# TG 16:0_16:1_18:1

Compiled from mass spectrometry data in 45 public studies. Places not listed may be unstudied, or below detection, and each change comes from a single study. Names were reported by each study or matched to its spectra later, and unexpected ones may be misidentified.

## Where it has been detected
liver (Mus musculus) | 5 studies
left ventricle (Homo sapiens) | 2 studies
MIA PaCa-2 cells (Homo sapiens) | 2 studies
brain (Mus musculus) | 2 studies
ear skin (Mus musculus) | 2 studies
heart (Mus musculus) | 2 studies
blood plasma (Mus musculus) | 2 studies
blood serum (Mus musculus) | 2 studies
basal ganglia (Mus musculus) | 2 studies
cerebellum (Mus musculus) | 2 studies
cerebral cortex (Mus musculus) | 2 studies
hippocampus (Mus musculus) | 2 studies
hypothalamus (Mus musculus) | 2 studies
medulla (Mus musculus) | 2 studies
midbrain (Mus musculus) | 2 studies
olfactory bulb (Mus musculus) | 2 studies
pons (Mus musculus) | 2 studies
thalamus (Mus musculus) | 2 studies
right ventricle (Ovis aries) | 2 studies
whole organism (Caenorhabditis elegans) | 1 study
Angus cells (Canis lupus familiaris) | 1 study
C2 cells (Canis lupus familiaris) | 1 study
CML6M cells (Canis lupus familiaris) | 1 study
CMT12 cells (Canis lupus familiaris) | 1 study
CMT27 cells (Canis lupus familiaris) | 1 study
D17 cells (Canis lupus familiaris) | 1 study
Gracie cells (Canis lupus familiaris) | 1 study
HMPOS cells (Canis lupus familiaris) | 1 study
Jones cells (Canis lupus familiaris) | 1 study
Moresco cells (Canis lupus familiaris) | 1 study
OSA8 cells (Canis lupus familiaris) | 1 study
Tyler1 cells (Canis lupus familiaris) | 1 study
Tyler2 cells (Canis lupus familiaris) | 1 study
skeletal muscle (Danio rerio) | 1 study
head (Drosophila melanogaster) | 1 study
whole body (Haemonchus contortus) | 1 study
HEK293 cells (Homo sapiens) | 1 study
dedifferentiated liposarcoma cells (Homo sapiens) | 1 study
bone (Homo sapiens) | 1 study
superior frontal grey matter (Homo sapiens) | 1 study
superior frontal white matter (Homo sapiens) | 1 study
superior parietal grey matter (Homo sapiens) | 1 study
superior parietal white matter (Homo sapiens) | 1 study
A375 cells (Homo sapiens) | 1 study
HCT116 spheroids (Homo sapiens) | 1 study
HT-29 spheroids (Homo sapiens) | 1 study
U2OS cells (Homo sapiens) | 1 study
blood plasma (Homo sapiens) | 1 study
PANC-1 cells (Homo sapiens) | 1 study
Hep3B cells (Homo sapiens) | 1 study
dorsolateral prefrontal cortex (Homo sapiens) | 1 study
adipocyte spheroids (Homo sapiens) | 1 study
white adipose tissue (Homo sapiens) | 1 study
brain (Mesocricetus auratus) | 1 study
C2C12 cells (Mus musculus) | 1 study
brown adipose tissue (Mus musculus) | 1 study
eye (Mus musculus) | 1 study
kidney (Mus musculus) | 1 study
skeletal muscle (Mus musculus) | 1 study
small intestine (Mus musculus) | 1 study
white adipose tissue (Mus musculus) | 1 study
gastroesophageal junction (Mus musculus) | 1 study
adipose tissue (Mus musculus) | 1 study
inguinal adipose tissue (Mus musculus) | 1 study
perigonadal adipose tissue (Mus musculus) | 1 study
lung (Mus musculus) | 1 study
bone marrow myeloid cells (Mus musculus) | 1 study
liver tumor (Mus musculus) | 1 study
CD8+ T cells (Mus musculus) | 1 study
pancreatic tumor cancer cells (Mus musculus) | 1 study
perigonadal white adipose tissue (Mus musculus) | 1 study

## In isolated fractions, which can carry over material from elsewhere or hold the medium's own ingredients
culture medium (Homo sapiens) | 1 study
endothelial cells, extracellular vesicles (Mus musculus) | 1 study
culture medium (Mus musculus) | 1 study
skeletal muscle, mitochondria (Mus musculus) | 1 study
blood plasma, lipoprotein fractions (Mus musculus) | 1 study

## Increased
hepatocyte-conditioned medium vs fresh medium, in culture medium (glucose-free DMEM with 10 mM fructose and 10% dialyzed FBS) conditioned by primary hepatocytes from C57BL/6 mice vs fresh culture medium (glucose-free DMEM with 10 mM fructose and 10% dialyzed FBS) with no cells: 2x (n=3)
3 days after induction of differentiation vs preadipocytes, in primary human subcutaneous white preadipocytes expanded in culture and differentiated into adipocytes: 5.5x (n=3)
dimerizer (24 h) vs untreated, in human U2OS osteosarcoma cells expressing Dmr-PERK: 1.8x (n=3)

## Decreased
whole-body Gclc knockout vs wild type, both tamoxifen-treated, in serum of adult mice: 8.6x (n=4)
Spade vs wild type at 8 weeks, in ear skin of mice at 8 weeks of age: 1.5x (n=4)
Spade vs wild type at 10 weeks, in ear skin of mice at 10 weeks of age: 2.6x (n=3)
day 12 vs day 2 of adulthood, control RNAi, in whole Caenorhabditis elegans worms fed RNAi bacteria: 1.6x (n=5)